# Homo sapiens Coiled-coil domain-containing protein R3HCC1L (R3HCC1L) [Q7Z5L2]

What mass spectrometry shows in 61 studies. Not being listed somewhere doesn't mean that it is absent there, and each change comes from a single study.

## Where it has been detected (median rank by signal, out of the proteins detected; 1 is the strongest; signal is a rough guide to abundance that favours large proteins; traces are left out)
• OV231 cells; rank 1200 of 7200 (1 study)
• NT2-D1 cells; rank 1100 of 4800 (1 study)
• OVCAR-3 cells; rank 1500 of 7300 (1 study)
• IMR-90 cells; rank 1600 of 7500 (1 study)
• OV81.2 cells; rank 2900 of 7200 (1 study)
• HFFF-TERT fibroblasts (Homo sapiens with Human betaherpesvirus 5); rank 4000 of 7800 (1 study)
• A549-ACE2 cells; rank 3700 of 6300 (1 study)
• embryonic stem cells; rank 4400 of 8900 (1 study)
• A549-ACE2 cells (Homo sapiens with Severe acute respiratory syndrome coronavirus 2); rank 3700 of 6300 (1 study)
• KBM-7 cells; rank 4100 of 7500 (1 study)
• induced pluripotent stem cells; rank 4100 of 7500 (4 studies, 3800 to 4700)
• RCC4 cells; rank 3800 of 6300 (1 study)
• Ramos cells; rank 3900 of 6800 (1 study)
• RKO cells; rank 4000 of 7000 (3 studies, 3900 to 4700)
• foreskin fibroblasts; rank 4500 of 8800 (1 study)
• PEO1 cells; rank 3800 of 6300 (1 study)
• HCT116 cells; rank 5000 of 11000 (1 study)
• K029A cells; rank 4000 of 6600 (1 study)
• HEK293T cells; rank 4200 of 7400 (4 studies, 2500 to 4900)
• MEL202 R625G-DEG cells; rank 4400 of 7900 (1 study)
• A549 cells; rank 4400 of 7600 (2 studies, 3800 to 4900)
• HaCaT cells (Homo sapiens with Human alphaherpesvirus 1); rank 3800 of 5800 (1 study)
• SEM cells; rank 4500 of 8100 (1 study)
• HaCaT cells; rank 3900 of 5800 (1 study)
• HFFF2 cells (Homo sapiens with Human betaherpesvirus 5); rank 4300 of 6800 (1 study)
• cancer cell lines; rank 4500 of 7300 (1 study)
• NALM-6 cells; rank 4800 of 8100 (1 study)
• HFFF-TERT fibroblasts (Homo sapiens with human cytomegalovirus); rank 4600 of 7300 (1 study)
• T-ALL cells; rank 4700 of 7500 (1 study)
• K562 cells; rank 4400 of 6500 (2 studies, 3300 to 5500)
• iPSC-derived cardiomyocytes; rank 5800 of 11000 (1 study)
• HT-29 cells; rank 4900 of 8000 (2 studies, 4400 to 5400)
• Jurkat cells; rank 5000 of 8100 (2 studies, 4100 to 5900)
• PSN1 cells; rank 5200 of 8900 (1 study)
• 22Rv1 cells; rank 4800 of 7300 (1 study)
• HEK293 cells; rank 4700 of 7200 (4 studies, 2200 to 5900)
• D283 Med cells; rank 5500 of 9600 (1 study)
• U2OS cells; rank 4900 of 7600 (2 studies, 4000 to 5900)
• OCI-Ly1 cells; rank 5100 of 7900 (1 study)
• cultured breast cell line; rank 4700 of 6900 (1 study)
• embryoid bodies; rank 5600 of 9500 (1 study)
• MDA-MB-468 cells; rank 6000 of 11000 (1 study)
• SK-MEL-28 cells; rank 6000 of 11000 (1 study)
• JJN-3 cells; rank 5400 of 8400 (1 study)
• head and neck squamous cell carcinoma tumor; rank 5600 of 9200 (1 study)
• HepG2 cells; rank 5200 of 7900 (2 studies, 5200 to 5300)
• MM.1S cells; rank 5400 of 8300 (1 study)
• lymphoma cell lines; rank 5900 of 9100 (1 study)
• A375 cells; rank 5900 of 9000 (1 study)
• 1321N1 cells; rank 6500 of 11000 (1 study)
• NCI-H929 cells; rank 5800 of 8500 (1 study)
• HT-1080 cells; rank 6100 of 8900 (1 study)
• LS180 cells; rank 6900 of 11000 (1 study)
• Huh7 cells; rank 7100 of 11000 (1 study)

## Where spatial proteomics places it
• actin cytoskeleton, cytosol; HEK293 cells
• cytosol; SGBS preadipocytes

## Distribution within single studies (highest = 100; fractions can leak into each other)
• haematopoietic and lymphoid cancer cell lines 100, bone cancer cell lines 59, stomach cancer cell lines 59, skin cancer cell lines 55, down to thyroid cancer cells 28

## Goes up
• auxin-induced UPF1 depletion (12 h) vs DMSO, in human HCT116 cells with auxin-inducible degron-tagged UPF1: 1.7x (n=3)
• auxin-induced UPF1 depletion (15 h) vs DMSO, in human HCT116 cells with auxin-inducible degron-tagged UPF1: 1.9x (n=5)
• auxin-induced UPF1 depletion (18 h) vs DMSO, in human HCT116 cells with auxin-inducible degron-tagged UPF1: 2.1x (n=5)
• auxin-induced UPF1 depletion (24 h) vs DMSO, in human HCT116 cells with auxin-inducible degron-tagged UPF1: 2.1x (n=4)
• BI03058451 (1 µM, 24 h) vs DMSO, in human HEK293 cells: 1.3x (n=3)
• elesclomol with CuCl2 vs vehicle (DMSO), in human HT-1080 fibrosarcoma cells: 1.6x (n=3)
• differentiated vs undifferentiated, wild type, in human SH-SY5Y neuroblastoma cells: quantified only in Diff WT (n=3)

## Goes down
• cortical organoids (IDMA medium) vs undifferentiated iPSCs, in 10-week cortical organoids differentiated from human induced pluripotent stem cells vs human induced pluripotent stem cells (UCLiOO017-A-1 line): quantified only in iPSC (n=3)
• day 60 vs day 5 of maturation, cTnC D65A mutant, in human iPSC-derived cardiomyocytes: quantified only in D65A day 5 (n=3)
• day 17 of differentiation vs day 0, in human induced pluripotent stem cells differentiated into keratinocytes in culture: 1.8x (n=5)
• day 7 of neuronal differentiation vs undifferentiated iPSCs, in human KOLF2.1J iPSCs differentiated into neurons in culture: 4.9x (n=5)
• day 10 of neuronal differentiation vs undifferentiated iPSCs, in human KOLF2.1J iPSCs differentiated into neurons in culture: 4.3x (n=5)
• chronic BRAF-inhibitor resistant vs parental, both DMSO-treated, in human K029A melanoma cells: 1.3x (n=3)
• tamoxifen-resistant (TAMR) cells with 4-hydroxytamoxifen vs parental cells in normal medium, in human MCF7 breast cancer cells: 1.8x (n=3)
• wheldone (1 µM, 24 h) vs DMSO, in human OV231 ovarian cancer cells: 1.6x (n=3)
• day 59 duct-like organoids vs day 13 pancreatic progenitors, in pancreatic cells differentiated in vitro from human embryonic stem cell line HUES8: 1.3x (n=3)

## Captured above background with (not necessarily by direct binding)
• PSMA4-BirA* pull-down vs BirA* alone, in streptavidin pull-downs from human HEK293T (Flp-In T-REx 293) cells with tetracycline-induced expression of the biotin ligase BirA*, grown with biotin: 3.6x (n=4)
• PSMC2-BirA* pull-down vs BirA* alone, in streptavidin pull-downs from human HEK293T (Flp-In T-REx 293) cells with tetracycline-induced expression of the biotin ligase BirA*, grown with biotin: 4.9x (n=4)
• wild-type TTP-APEX2 pull-down vs GFP-APEX2 control, in streptavidin pull-downs of APEX2-labelled proteins from doxycycline-induced human HEK293T cells expressing APEX2 fusion constructs: 2.1x (n=3)

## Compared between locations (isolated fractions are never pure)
• HT-29 cells vs iPSCs, in Homo sapiens: 1.4x lower (n=3)

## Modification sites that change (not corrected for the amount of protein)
• S57 phosphorylation (Q7Z5L2): 30 min anti-IgM stimulation vs unstimulated, both with DMSO solvent, in human BL-2 Burkitt lymphoma cells: 1.6x higher (n=2)